# ppia (Peptidyl-prolyl cis-trans isomerase) in Xenopus tropicalis [F6ZR16]

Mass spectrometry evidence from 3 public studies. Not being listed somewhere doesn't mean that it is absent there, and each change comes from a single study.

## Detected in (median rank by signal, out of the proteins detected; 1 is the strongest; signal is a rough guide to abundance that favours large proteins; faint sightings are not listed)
- embryo [no. 94 of 1900 (1 study)]
- toe tip with claw [no. 260 of 2100 (1 study)]
- toe tip [no. 290 of 2300 (1 study)]
- back skin [no. 520 of 2100 (1 study)]

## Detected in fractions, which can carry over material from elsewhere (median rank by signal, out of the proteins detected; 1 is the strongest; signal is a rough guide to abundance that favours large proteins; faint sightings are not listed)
- skin, stratum corneum [no. 180 of 1200 (1 study)]

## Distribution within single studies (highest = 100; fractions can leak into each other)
- toe tip with claw 100, toe tip 76, back skin 38

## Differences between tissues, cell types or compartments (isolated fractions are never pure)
- clawless outer toe tips vs back skin — Xenopus tropicalis — 2x higher (n=3)
- clawed inner toe tips vs back skin — Xenopus tropicalis — 2.6x higher (n=3)